# Homo sapiens KSR1, Kinase suppressor of Ras 1

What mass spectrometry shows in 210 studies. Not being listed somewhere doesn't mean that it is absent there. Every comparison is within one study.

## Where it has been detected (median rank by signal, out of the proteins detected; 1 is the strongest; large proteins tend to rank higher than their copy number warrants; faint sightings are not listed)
• meninges: #790 of 3100 (1 study)
• blood platelets: #1100 of 3700 (2 studies, 1100 to 1200)
• vertebra bone marrow: #1400 of 5400 (1 study)
• D283 Med cells: #2100 of 9600 (1 study)
• vertebra: #1900 of 5700 (1 study)
• NCI-H660 cells: #2400 of 9500 (1 study)
• SeAx cells: #1500 of 3500 (1 study)
• DAOY cells: #2000 of 5900 (2 studies, 1600 to 2400)
• platelets: #1600 of 3500 (4 studies, 1100 to 2300)
• cholangiocytes: #2400 of 7500 (1 study)
• T2 cells: #2000 of 4700 (1 study)
• MO3.13 cells: #1600 of 3100 (1 study)
• medulloblastoma tumor: #2700 of 8300 (1 study)
• dentate gyrus: #2200 of 4900 (1 study)
• hippocampal graft (Homo sapiens with Mus musculus): #2700 of 7600 (1 study)
• granulosa cells: #2100 of 4600 (3 studies, 1900 to 2700)
• iPSC-derived retinal pigment epithelium: #2700 of 7600 (1 study)
• MEG-01 cells: #2700 of 7300 (2 studies, 2000 to 3400)
• glioma stem cells: #2700 of 7000 (1 study)
• MAST109 cells: #3000 of 8700 (1 study)
• SET-2 cells: #2500 of 5900 (1 study)
• exocrine pancreas: #2800 of 6700 (1 study)
• prefrontal cortex: #3100 of 8500 (1 study)
• HEL cells: #2500 of 5500 (1 study)
• skull: #2200 of 4200 (2 studies, 1800 to 2600)
• lentoid bodies: #3200 of 8700 (1 study)
• CA1 region of hippocampus: #2500 of 5300 (1 study)
• PSN1 cells: #3300 of 8900 (1 study)
• A549-ACE2 cells (Homo sapiens with Severe acute respiratory syndrome coronavirus 2): #2800 of 6300 (1 study)
• KBM-7 cells: #3200 of 7500 (1 study)
• KCNR cells: #3400 of 8700 (1 study)
• placenta barrier model: #3100 of 7000 (1 study)
• JJN-3 cells: #3400 of 8400 (1 study)
• HEL92.1.7 cells: #2900 of 5800 (1 study)
• iPSC-derived neural cells: #3500 of 8300 (1 study)
• A549-ACE2 cells: #3000 of 6300 (1 study)
• induced neurons: #3300 of 7600 (3 studies, 1900 to 3500)
• lymphoma cell lines: #3600 of 9100 (1 study)
• K562 cells: #3200 of 6900 (14 studies, middle half 2500 to 3800)
• medulloblastoma: #3400 of 7700 (2 studies, 2600 to 4200)
• renal proximal tubular epithelial cells: #3400 of 7500 (1 study)
• skull bone marrow: #2600 of 4300 (1 study)
• iPSC-derived dopaminergic neurons: #3700 of 8800 (1 study)
• renal proximal tubular epithelial cells (Homo sapiens with BK polyomavirus): #3500 of 7500 (1 study)
• hippocampus: #2600 of 4200 (3 studies, 2200 to 2700)
• germinal vesicle oocytes: #3100 of 6000 (1 study)
• cerebral cortex: #3000 of 5500 (1 study)
• Mast97 cells: #3800 of 8700 (1 study)
• midbrain organoids: #3200 of 6300 (1 study)
• Ewing sarcoma cells: #3600 of 7300 (1 study)
• 2-cell embryo: #3300 of 6100 (1 study)
• WaGa cells (Homo sapiens with Merkel cell polyomavirus): #2700 of 4200 (1 study)
• Caco-2 cells (Homo sapiens with Severe acute respiratory syndrome coronavirus 2): #3700 of 7400 (1 study)
• HEK293 cells: #3800 of 7900 (8 studies, middle half 3300 to 5400)
• cerebral organoids: #3700 of 7300 (2 studies, 2900 to 4500)
• H460 cells: #3600 of 6500 (1 study)
• brain organoids (Homo sapiens with Oropouche virus): #3200 of 5200 (1 study)
• kidney endothelial cells: #4100 of 8500 (1 study)
• trophoblast stem cells: #3200 of 5200 (2 studies, 2800 to 3600)
• blood outgrowth endothelial cells: #4100 of 8300 (1 study)
• peripheral blood mononuclear cells: #3600 of 6500 (2 studies, 3100 to 4100)
• A549 cells: #3800 of 7200 (10 studies, middle half 2600 to 4600)
• VL-17A cells: #3500 of 6100 (1 study)
• SH-SY5Y cells: #4300 of 9000 (6 studies, 3800 to 6200)
• cortical organoids: #3600 of 6100 (1 study)
• embryoid bodies: #3900 of 7200 (1 study)
• iPSC-derived cardiomyocytes: #4300 of 8800 (2 studies, 1800 to 6800)
• white matter: #3800 of 6900 (1 study)
• iPSC-derived neuronal cells: #4100 of 7600 (1 study)
• induced pluripotent stem cells: #4100 of 7800 (7 studies, 3300 to 5000)
• lung endothelial cells: #4300 of 8500 (1 study)
• Caco-2 cells: #3900 of 7100 (2 studies, 3600 to 4300)
• brain endothelial cells: #4400 of 8500 (1 study)
• PEO1 cells: #3800 of 6300 (1 study)
• cardiac endothelial cells: #4400 of 8400 (1 study)
• aortic endothelial cells: #4400 of 8600 (1 study)
• pancreatic islets: #4000 of 6900 (1 study)
• HCT116 cells: #3900 of 6400 (2 studies, 3100 to 4700)
• brain: #3900 of 6300 (1 study)
• A549 cells (Homo sapiens with Influenza A virus): #4500 of 8600 (3 studies, 2900 to 6200)
• BT-549 cells: #4300 of 7500 (1 study)
• glioblastoma: #4500 of 8300 (2 studies, 4300 to 4800)
• trophectoderm-like cells: #4700 of 8600 (1 study)
• dermal microvascular endothelial cells: #4100 of 6500 (1 study)
• SD-1 cells: #3800 of 5700 (1 study)
• OV81.2 cells: #4300 of 7200 (1 study)
• embryonic stem cells: #4800 of 9000 (3 studies, 3800 to 5200)
• iPSC-derived midbrain dopaminergic neurons: #4200 of 6800 (2 studies, 3600 to 4900)
• exocrine pancreas parenchyma: #4000 of 5900 (1 study)
• iPSC-derived macrophages: #4400 of 7200 (2 studies, 2700 to 6100)
• lung: #5200 of 9800 (2 studies, 4700 to 5600)
• Merkel cell carcinoma xenograft tumor (Homo sapiens with Mus musculus): #5400 of 11000 (1 study)
• iPSC-derived neurons: #4300 of 6900 (3 studies, 2100 to 4500)
• HUVEC: #4600 of 7500 (4 studies, 3000 to 4700)
• EA.hy926 cells: #4700 of 7900 (2 studies, 4100 to 5300)
• AsPC-1 cells: #4300 of 6700 (1 study)
• liver endothelial cells: #4900 of 8400 (1 study)
• MDA-MB-231 cells: #4300 of 6400 (1 study)
• OVCAR-3 cells: #5000 of 8700 (2 studies, 4100 to 5900)
• GSC456 glioblastoma stem cells: #4500 of 7000 (1 study)
• HepG2 cells: #5000 of 8500 (3 studies, 2900 to 6400)
• intestinal organoid monolayers (Homo sapiens with microbial community): #4300 of 6300 (1 study)
• umbilical vein endothelial cells: #4400 of 6500 (1 study)
• endothelial colony forming cells: #5100 of 8300 (1 study)
• COR-L24 cells: #5200 of 8500 (1 study)
• Calu-3 cells (Homo sapiens with Severe acute respiratory syndrome coronavirus 2): #4800 of 7400 (1 study)
• kidney tubular epithelial cells: #5400 of 9200 (1 study)
• retinal pigment epithelium: #4800 of 7100 (1 study)
• Calu-3 cells: #4900 of 7400 (1 study)
• U2OS cells: #5500 of 9300 (2 studies, 4100 to 6900)
• HEK293T cells: #5000 of 7800 (7 studies, 620 to 6500)
• foreskin fibroblasts: #4900 of 7200 (1 study)
• HAP1 cells: #5100 of 7900 (2 studies, 4400 to 5900)
• urothelial cells (Homo sapiens with BK polyomavirus): #5000 of 7500 (1 study)
• NALM-6 cells: #5300 of 8100 (1 study)
• urothelial cells: #5100 of 7500 (1 study)
• iPSC-derived astrocytes (Homo sapiens with JC polyomavirus): #5200 of 7600 (1 study)
• HMy2.C1R cells: #5400 of 7700 (1 study)
• LP-1 cells: #5600 of 8100 (1 study)
• PC-3 cells: #6100 of 9000 (1 study)

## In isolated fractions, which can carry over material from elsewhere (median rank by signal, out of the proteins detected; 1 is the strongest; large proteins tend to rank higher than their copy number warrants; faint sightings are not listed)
• angular gyrus, sarkosyl-insoluble fraction: #1700 of 7500 (1 study)

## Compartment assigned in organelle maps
• nucleus (UniProt gives cytoplasm and membrane): U2OS cells
• cytosol: NCI-H727 cells
• cytosol, including cytoskeleton: MCF7 cells

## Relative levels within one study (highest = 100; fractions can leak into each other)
• BT-549 cells 100, HCC1954 cells 53, SK-BR-3 cells 52, HCC1187 cells 50, down to LCC2 cells 29
• CAL-51 cells 100, MDA-MB-157 cells 95, MCF7 cells 68, HCC38 cells 47, down to T47D cells 27
• BT-549 cells 100, SUM185PE cells 46, MDA-MB-231 cells 40, HCC1937 cells 33, down to MDA-MB-453 cells 19
• embryoid bodies 100, embryonic stem cells 89, foreskin fibroblasts 49
• SET-2 cells 100, HEL92.1.7 cells 72, SD-1 cells 39, KG-1 cells 20, down to EOL-1 cells 5
• SK-MEL-1 cells 100, G-361 cells 46, RPMI-7951 cells 32, SK-MEL-3 cells 27, down to A375 cells 17
• CCRF-SB cells 100, TALL-104 cells 97, COG-LL-356h cells 95, MHH-CALL-4 cells 63, down to MN-60 cells 6
• SNU-182 cells 100, HLE cells 34, HLF cells 27, HuH-6 cells 23, down to SNU-387 cells 1
• K562 cells 100, NCI-H1975 cells 30, LPS141 cells 27, Jurkat cells 21
• SNU-182 cells 100, HLE cells 34, HLF cells 27, Huh-6 cells 23, down to SNU-387 cells 1
• K562 cells 100, MOLM-16 cells 44, NOMO-1 cells 12

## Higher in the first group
• human A431 epidermoid carcinoma cells; gefitinib (48 h) vs untreated, both with BCL6 siRNA: 1.4× (n=3)
• primary B cells isolated from human peripheral blood and cultured; EBV infection (2 days) vs uninfected: 2.2× (n=3)
• primary B cells isolated from human peripheral blood and cultured; EBV infection (4 days) vs uninfected: 2.9× (n=3)
• primary B cells isolated from human peripheral blood and cultured; EBV infection (7 days) vs uninfected: 3.1× (n=3)
• primary B cells isolated from human peripheral blood and cultured; EBV infection (14 days) vs uninfected: 3× (n=3)
• primary B cells isolated from human peripheral blood and cultured; EBV infection (28 days) vs uninfected: 2.6× (n=3)
• 10-week cortical organoids differentiated from human induced pluripotent stem cells vs human induced pluripotent stem cells (UCLiOO017-A-1 line); cortical organoids (IDMA medium) vs undifferentiated iPSCs: 2.3× (n=3)
• 10-week cortical organoids differentiated from human induced pluripotent stem cells vs human induced pluripotent stem cells (UCLiOO017-A-1 line); cortical organoids (BrainPhys medium) vs undifferentiated iPSCs: 2.1× (n=3)
• FACS-sorted erythroid cells from in vitro differentiation of human CD34+ hematopoietic stem and progenitor cells; polychromatophilic stage vs late basophilic stage: 2.3× (n=4)
• human HCCLM3 hepatocellular carcinoma cells; TGFB1 (10 ng/mL, 48 h) vs untreated: quantified only in TGFB1 (n=3)
• human HEK293 cells; ATP5F1B knockout vs wild type: 2.1× (n=3)
• proliferative early-passage human IMR90 lung fibroblasts; serum starvation (0.01% FBS, 1 day) vs complete medium: 2.1× (n=3)
• human hiPSC-derived Ngn2-induced neurons vs human hiPSCs; Ngn2-induced neurons (18 days) vs hiPSCs: 6.5× (n=2)
• H9 human embryonic stem cells differentiating into induced neurons by NGN2 induction; day 2 vs day 0 of neuronal differentiation: 1.7× (n=2)
• H9 human embryonic stem cells differentiating into induced neurons by NGN2 induction; day 4 vs day 0 of neuronal differentiation: 1.6× (n=2)
• H9 human embryonic stem cells differentiating into induced neurons by NGN2 induction; day 6 vs day 0 of neuronal differentiation: 1.4× (n=2)
• human iPSC-derived cells carrying doxycycline-inducible NGN2, cultured feeder-free; day 7 of neuronal induction vs undifferentiated iPSCs: 4.2× (n=3)
• human iPSC-derived cells carrying doxycycline-inducible NGN2, cultured feeder-free; day 14 of neuronal induction vs undifferentiated iPSCs: 3.8× (n=3)
• human induced pluripotent stem cells 201B7 vs human dermal fibroblasts HDF1388 in culture; iPSC 201B7 vs parental dermal fibroblasts: 2.8× (n=3)
• human induced pluripotent stem cells differentiated into keratinocytes in culture; day 17 of differentiation vs day 0: 1.7× (n=5)
• human KOLF2.1J iPSCs differentiated into neurons in culture; day 3 of neuronal differentiation vs undifferentiated iPSCs: 2× (n=5)
• human KOLF2.1J iPSCs differentiated into neurons in culture; day 7 of neuronal differentiation vs undifferentiated iPSCs: 2.5× (n=5)
• human KOLF2.1J iPSCs differentiated into neurons in culture; day 10 of neuronal differentiation vs undifferentiated iPSCs: 2.7× (n=5)
• human KOLF2.1J iPSCs differentiated into neurons in culture; day 14 of neuronal differentiation vs undifferentiated iPSCs: 3× (n=5); this study has 2 more such comparisons
• human K562 cells stably transduced with a lentiviral vector; LIN28A overexpression vs empty vector: 1.4× (n=3)
• human KGN granulosa tumor cells; 50 µM forskolin (24 h) vs ethanol solvent control: 2.4× (n=3)
• immortalized human KM155C25 skeletal muscle satellite cells; differentiation day 2 (48 h) vs proliferating myoblasts (day -1): 1.6× (n=3)
• immortalized human KM155C25 skeletal muscle satellite cells; differentiation day 3 (72 h) vs proliferating myoblasts (day -1): 2.1× (n=3)
• immortalized human KM155C25 skeletal muscle satellite cells; differentiation day 4 (96 h) vs proliferating myoblasts (day -1): 2.6× (n=3)
• human LNCaP cells; compound T (48 h) vs DMSO: quantified only in LNCaP T (n=3)
• human LUHMES cells differentiated towards neurons in culture; day 15 of differentiation vs day 0, wild type: 2.1× (n=3)
• in vitro polarized macrophages derived from blood monocytes of healthy donors; M1 polarization (LPS + IFN-gamma) vs M2 polarization (IL-4 + IL-13): quantified only in M1 macrophages (n=3)
• human ReNcell neural stem cells differentiated into neurons; day 3 vs day 0 of neuronal induction, 2D culture: 1.9× (n=2)
• human ReNcell neural stem cells differentiated into neurons; day 8 vs day 0 of neuronal induction, 2D culture: 2.3× (n=2)
• human ReNcell neural stem cells differentiated into neurons; day 18 vs day 0 of neuronal induction, 2D culture: 2× (n=2)
• human ReNcell neural stem cells differentiated into neurons; day 3 vs day 0 of neuronal induction, 3D culture: 1.5× (n=2); this study has 2 more such comparisons
• in vitro differentiated human SGBS adipocytes; 10 µM TBBPA vs DMSO (8 days): 2.1× (n=4)
• PMA-differentiated human THP-1 macrophages; MVA infection (12 h) vs mock-infected (12 h): 1.4× (n=2)
• PMA-differentiated human THP-1 macrophages; MVA infection with cytosine arabinoside (12 h) vs mock-infected (12 h): 1.5× (n=2)
• human U251 glioblastoma cells under continuous temozolomide treatment; temozolomide for 10 days vs untreated: 1.6× (n=5)

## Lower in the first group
• human CHLA-10 Ewing sarcoma cells with doxycycline-inducible EWSR1-FLI1 shRNA; doxycycline-induced EWSR1-FLI1 knockdown vs untreated: 2.7× (n=3)
• human EW-7 Ewing sarcoma cells with doxycycline-inducible EWSR1-FLI1 shRNA; doxycycline-induced EWSR1-FLI1 knockdown vs untreated: 2.3× (n=3)
• microdissected parenchymal regions of pancreas from pancreatic ductal adenocarcinoma patients; neoplastic parenchyma vs histologically healthy acinar parenchyma: 3.1× (n=9)
• human HCC827 lung adenocarcinoma cells; gefitinib-resistant HCC827/GR vs parental HCC827: 1.6× (n=3)
• human HCT-116 colon cancer cells; CB093 (24 h) vs DMSO: 2× (n=4)
• human HEK293T cells; miR-34a vs negative control siRNA: 1.3× (n=5)
• human HEK293T cells; abasic-modified miR-34a vs negative control siRNA: 1.3× (n=5)
• NP-40-soluble fraction of human IMR90 lung fibroblasts; replicative senescent vs proliferative, both ATP-supplemented: 3.6× (n=4)
• proliferative early-passage human IMR90 lung fibroblasts; DMAG-17 (3 days) vs untreated: 1.7× (n=3)
• human IMR90 lung fibroblasts; replicative senescence vs proliferative: 1.6× (n=4)
• human Ff-I01 iPSCs differentiated into hepatocyte-like cells in 2D culture; day 7 of differentiation vs day 0 iPSCs: 2.3× (n=3)
• human Ff-I01 iPSCs differentiated into hepatocyte-like cells in 2D culture; day 9 of differentiation vs day 0 iPSCs: 2.8× (n=3)
• human Ff-I01 iPSCs differentiated into hepatocyte-like cells in 2D culture; day 11 of differentiation vs day 0 iPSCs: 3.1× (n=3)
• human Ff-I01 iPSCs differentiated into hepatocyte-like cells in 2D culture; day 13 of differentiation vs day 0 iPSCs: 3.6× (n=3); this study has 2 more such comparisons
• human MCF-7 breast cancer cells FACS-sorted from 3D spheroids; co-culture with neural progenitor cells vs spheroids alone: 1.6× (n=4)
• human MCF7 breast cancer cells; STARD7 shRNA knockdown vs control shRNA: 1.6× (n=3)
• human MCF7 breast cancer cells; long-term estrogen deprivation vs parental regular medium: 3.8× (n=3)
• human pancreatic ductal adenocarcinoma cells; sotorasib (5 days) vs DMSO: 1.6× (n=3)
• pancreatic cells differentiated in vitro from human embryonic stem cell line HUES8; day 59 duct-like organoids vs day 13 pancreatic progenitors: 1.4× (n=3)
• human induced pluripotent stem cell-derived retinal pigment epithelium monolayers; 12 h after enzymatic dissociation vs undissociated monolayer: 1.5× (n=3)
• human induced pluripotent stem cell-derived retinal pigment epithelium monolayers; 48 h after enzymatic dissociation vs undissociated monolayer: 1.5× (n=3)
• human RPE1 cells arrested in G1 with palbociclib; palbociclib alone (enlarged) vs palbociclib plus Torin1 for 6 days: 1.3× (n=3)
• human SK-N-BE2 neuroblastoma cells expressing Cas9; MPP8 knockout vs non-targeting control: quantified only in NTC control (n=3)
• human SUM159 breast cancer cells; MZ1-resistant vs parental: 2.1× (n=4)

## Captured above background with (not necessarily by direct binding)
• anti-p62 immunoprecipitates from human A549 cells vs IgG control immunoprecipitates from human A549 cells; p62 pull-down vs IgG control, untreated cells: 3.7× (n=4)
• anti-FLAG pull-downs from human BT-12 atypical teratoid rhabdoid tumor cells; 3xFLAG-AMBRA1 pull-down vs 3xFLAG alone: 2.9× (n=5)
• APEX2 proximity-labelling streptavidin pull-downs from human HEK293 Flp-In T-REx cells; APEX2-ULK1 vs APEX2 alone, both with non-targeting siRNA: quantified only in APEX2-ULK1, control siRNA (n=3)
• Strep affinity pull-downs from human HEK293T cells; TwinStrep-AMPK alpha1 pull-down vs vector control pull-down: quantified only in AMPK alpha1 bait (n=3)
• anti-GFP pull-downs from human HEK293T cells transiently expressing GFP-fusion proteins; GFP-TRIB3 pull-down vs GFP alone: 7.3× (n=3)
• anti-GFP pull-downs from human HEK293T cells transiently expressing GFP-fusion proteins; GFP-TRIB3 N-terminal deletion pull-down vs GFP alone: 9.8× (n=3)
• anti-GFP pull-downs from human HEK293T cells transiently expressing GFP-fusion proteins; GFP-TRIB3 C-terminal deletion pull-down vs GFP alone: 9× (n=3)
• GFP-Trap pull-downs from human hTERT-RPE1 cells stably expressing GFP-WDFY2 vs GFP-Trap pull-downs from human hTERT-RPE1 cells stably expressing GFP; GFP-WDFY2 pull-down vs GFP alone: quantified only in GFP-WDFY2 (n=3)
• APEX2 proximity-labelling streptavidin pull-downs from human U2OS Flp-In T-REx cells expressing mitochondria-anchored FRB-FIS1; APEX2-ULK1 wild type vs APEX2 alone, both tethered to mitochondria: quantified only in ULK1 wild-type (n=3)

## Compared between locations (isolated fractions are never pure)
• Homo sapiens CD4+ T cells; nucleus vs cytosol, resting cells: 2.3× lower (n=3)
• Homo sapiens CD4+ T cells; membrane/organelle fraction vs cytosol, resting cells: 1.8× lower (n=3)
• Homo sapiens; foreskin fibroblasts vs H9 embryonic stem cells: 1.4× lower (n=3)
• Homo sapiens; foreskin fibroblasts vs HS980 embryonic stem cells: 1.8× lower (n=3)
• Homo sapiens; islets vs exocrine tissue, non-pregnant: 1.6× lower (n=6)
• Homo sapiens; skull vs pelvis: 1.6× higher (n=15)
• Homo sapiens; skull vs vertebra: 1.6× lower (n=15)

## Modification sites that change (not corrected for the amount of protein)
• S197 phosphorylation (Q8IVT5): washed blood platelets from healthy adult volunteers; CRP-XL (10 µg/ml, 5 min) vs resting: 1.4× higher (n=5)
• S311 phosphorylation (Q8IVT5): human 59M ovarian cancer cells; CT45 siRNA vs control siRNA, untreated: 1.7× lower (n=4)
• S311 phosphorylation (Q8IVT5): human NCI-H358 lung cancer cells; MRTX1257 (72 h) vs DMSO: 1.8× lower (n=4)
• S311 phosphorylation (Q8IVT5): human retinal pigment epithelial cells; okadaic acid vs untreated: 1.9× lower (n=3)
• S334 phosphorylation (Q8IVT5): washed blood platelets from healthy adult volunteers; CRP-XL (10 µg/ml, 5 min) vs resting: 3.2× lower (n=5)
• S334 phosphorylation (Q8IVT5): human cardiac myocytes (HCM) in culture; 10% serum (10 min) vs untreated: 1.9× lower (n=4)
• S334 phosphorylation (Q8IVT5): human DLD-1 cells; 10% serum (10 min) vs untreated: 2.6× lower (n=4)
• S334 phosphorylation (Q8IVT5): human HaCaT cells; 10% serum (10 min) vs untreated: 8.5× lower (n=4)
• S334 phosphorylation (Q8IVT5): human ML-1 cells; 10% serum (10 min) vs untreated: 1.9× lower (n=4)
• S334 phosphorylation (Q8IVT5): human PANC-1 pancreatic carcinoma cells; vvDD-IL2 vaccinia virus infection vs mock: 1.6× lower (n=4)
• S406 phosphorylation (Q8IVT5): human 59M ovarian cancer cells; CT45 siRNA vs control siRNA, untreated: 2.1× lower (n=4)
• S406 phosphorylation (Q8IVT5): human NCI-H358 lung cancer cells; MRTX1257 (72 h) vs DMSO: 1.3× lower (n=4)
• S406 phosphorylation (Q8IVT5): human retinal pigment epithelial cells; USP7 inhibitor (2 h) vs untreated: 1.6× higher (n=3)
• S406 phosphorylation (Q8IVT5): human retinal pigment epithelial cells; USP7 inhibitor (4 h) vs untreated: 2.7× higher (n=2)
• S406 phosphorylation (Q8IVT5): human RPE-1 retinal pigment epithelial cells; DYRK1A(WT)-SFB overexpression vs parental: 1.3× higher (n=4)
• S406 phosphorylation (Q8IVT5): human RPE-1 retinal pigment epithelial cells; kinase-dead DYRK1A(K188R)-SFB vs wild-type DYRK1A-SFB overexpression: 1.4× lower (n=4)
• S406 phosphorylation (Q8IVT5): differentiated human SGBS adipocytes at day 12; 2 µM rosiglitazone vs solvent control: 3× lower (n=4)
• S569 phosphorylation (Q8IVT5): human 59M ovarian cancer cells; CT45 siRNA vs control siRNA, carboplatin: 1.5× lower (n=4)
• S569 phosphorylation (Q8IVT5): human H1944 lung adenocarcinoma cells grown after hormone deprivation; hydrocortisone (2.75 µM, 48 h) vs vehicle: 2.4× higher (n=3)
• S569 phosphorylation (Q8IVT5): human NCI-H358 lung cancer cells; MRTX1257 (72 h) vs DMSO: 1.5× lower (n=4)
• S569 phosphorylation (Q8IVT5): human HMEC-1 microvascular endothelial cells; calcium ionophore-derived EVs (30 min) vs PBS: 1.6× lower (n=3)
• S569 phosphorylation (Q8IVT5): differentiated human SGBS adipocytes at day 12 vs human SGBS preadipocytes; differentiated adipocytes (solvent) vs preadipocytes: 4.7× lower (n=4)
• S569 phosphorylation (Q8IVT5): human pluripotent stem cells differentiating into cerebral organoids; 4 days vs 0 min of differentiation: 1.3× higher (n=4)
• T270 phosphorylation (Q8IVT5): human 59M ovarian cancer cells; CT45 siRNA vs control siRNA, untreated: 1.8× lower (n=4)
• T270 phosphorylation (Q8IVT5): washed blood platelets from healthy adult volunteers; CRP-XL (10 µg/ml, 5 min) vs resting: 2.4× lower (n=5)
• T270 phosphorylation (Q8IVT5): human cardiac myocytes (HCM) in culture; 10% serum (10 min) vs untreated: 2.1× lower (n=4)
• T270 phosphorylation (Q8IVT5): human DLD-1 cells; 10% serum (10 min) vs untreated: 37× lower (n=4)
• T270 phosphorylation (Q8IVT5): human ML-1 cells; 10% serum (10 min) vs untreated: 2.7× lower (n=4)
• T270 phosphorylation (Q8IVT5): human RPE1 epithelial cells; DYRK1B-SFB overexpression (doxycycline, 36 h) vs DYRK1B control line: 1.4× higher (n=2)
• T270 phosphorylation (Q8IVT5): human skin-derived mast cells cultured from skin; SCF (8 min) vs untreated: 1.9× lower (n=3)
• T270 phosphorylation (Q8IVT5): human skin-derived mast cells cultured from foreskin tissue; SCF (8 min) vs untreated: 1.9× lower (n=3)
• T274 phosphorylation (Q8IVT5): human cardiac myocytes (HCM) in culture; 10% serum (10 min) vs untreated: 2× lower (n=4)
• T274 phosphorylation (Q8IVT5): human DLD-1 cells; 10% serum (10 min) vs untreated: 7.3× lower (n=4)
• T274 phosphorylation (Q8IVT5): human HaCaT cells; 10% serum (10 min) vs untreated: 14× lower (n=4)
• T274 phosphorylation (Q8IVT5): human HepG2 cells; 10% serum (10 min) vs untreated: 1.7× lower (n=4)
• T288 phosphorylation (Q8IVT5): differentiated human SGBS adipocytes at day 12 vs human SGBS preadipocytes; differentiated adipocytes (solvent) vs preadipocytes: quantified only in preadipocytes (n=4)
• T404 phosphorylation (Q8IVT5): human RPE-1 retinal pigment epithelial cells; DYRK1A(WT)-SFB overexpression vs parental: 1.5× higher (n=4)
• T404 phosphorylation (Q8IVT5): human RPE-1 retinal pigment epithelial cells; kinase-dead DYRK1A(K188R)-SFB vs wild-type DYRK1A-SFB overexpression: 1.7× lower (n=4)
• T425 phosphorylation (Q8IVT5): human BL-2 Burkitt lymphoma cells; 30 min anti-IgM stimulation vs unstimulated, both with DMSO solvent: 1.4× higher (n=2)
• T425 phosphorylation (Q8IVT5): human D425 medulloblastoma cells; Prostetin (250 nM, 1 h) vs DMSO, both stimulated with bFGF: 2× lower (n=3)
• T425 phosphorylation (Q8IVT5): human RPE-1 retinal pigment epithelial cells; DYRK1A(WT)-SFB overexpression vs parental: 1.7× higher (n=4)
• T425 phosphorylation (Q8IVT5): human RPE-1 retinal pigment epithelial cells; kinase-dead DYRK1A(K188R)-SFB vs wild-type DYRK1A-SFB overexpression: 1.7× lower (n=4)
• T425 phosphorylation (Q8IVT5): human skin-derived mast cells cultured from skin; SCF (8 min) vs untreated: 2.1× lower (n=3)
• T425 phosphorylation (Q8IVT5): human skin-derived mast cells cultured from skin; SCF (30 min) vs untreated: 1.7× lower (n=3)
• T425 phosphorylation (Q8IVT5): human skin-derived mast cells cultured from foreskin tissue; SCF (8 min) vs untreated: 2.1× lower (n=3)
• T425 phosphorylation (Q8IVT5): human skin-derived mast cells cultured from foreskin tissue; SCF (30 min) vs untreated: 1.7× lower (n=3)